Homo sapiens Protein FAM64A (FAM64A)

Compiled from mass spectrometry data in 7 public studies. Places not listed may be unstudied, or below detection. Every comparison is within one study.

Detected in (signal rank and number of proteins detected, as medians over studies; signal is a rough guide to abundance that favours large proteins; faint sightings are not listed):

BT-20 cells  no. 5000 of 8100 (1 study)

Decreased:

day 4 of differentiation vs day 0 iPSCs — human Ff-I01 iPSCs differentiated into hepatocyte-like cells in 2D culture — 6.5-fold (n=2)
day 7 of differentiation vs day 0 iPSCs — human Ff-I01 iPSCs differentiated into hepatocyte-like cells in 2D culture — 5-fold (n=3)
day 9 of differentiation vs day 0 iPSCs — human Ff-I01 iPSCs differentiated into hepatocyte-like cells in 2D culture — 3.8-fold (n=3)
day 11 of differentiation vs day 0 iPSCs — human Ff-I01 iPSCs differentiated into hepatocyte-like cells in 2D culture — 5.7-fold (n=3); this study has 3 more such comparisons
day 59 duct-like organoids vs day 13 pancreatic progenitors — pancreatic cells differentiated in vitro from human embryonic stem cell line HUES8 — 1.4-fold (n=3)

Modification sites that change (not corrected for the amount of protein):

S131 phosphorylation (I3L419): vvDD-IL2 vaccinia virus infection vs mock — human PANC-1 pancreatic carcinoma cells — 1.9-fold lower (n=4)
S131 phosphorylation (I3L419): 8 days vs 0 min of differentiation — human pluripotent stem cells differentiating into cerebral organoids — 1.6-fold lower (n=4)
S131 phosphorylation (I3L419): 10 µM L41 (72 h) vs untreated — human U251 glioblastoma cells — 1.5-fold higher (n=4)
S131 phosphorylation (I3L419): 10 µM ALGERNON (72 h) vs untreated — human U251 glioblastoma cells — 2-fold higher (n=4)
S16 phosphorylation (I3L419): vvDD-IL2 vaccinia virus infection vs mock — human PANC-1 pancreatic carcinoma cells — 1.8-fold lower (n=4)
S16 phosphorylation (I3L419): copanlisib plus subasumstat (24 h) vs vehicle control (24 h) — human pancreatic ductal adenocarcinoma cells — 1.7-fold lower (n=3)
S16 phosphorylation (I3L419): 10 µM L41 (72 h) vs untreated — human U251 glioblastoma cells — 1.6-fold higher (n=4)
S16 phosphorylation (I3L419): 10 µM ALGERNON (72 h) vs untreated — human U251 glioblastoma cells — 2.4-fold higher (n=4)
S164 phosphorylation (I3L419): vvDD-IL2 vaccinia virus infection vs mock — human PANC-1 pancreatic carcinoma cells — 1.4-fold lower (n=4)
S217 phosphorylation (I3L419): copanlisib plus subasumstat (24 h) vs vehicle control (24 h) — human pancreatic ductal adenocarcinoma cells — 1.7-fold lower (n=3)
T133 phosphorylation (I3L419): 8 days vs 0 min of differentiation — human pluripotent stem cells differentiating into cerebral organoids — 1.4-fold lower (n=4)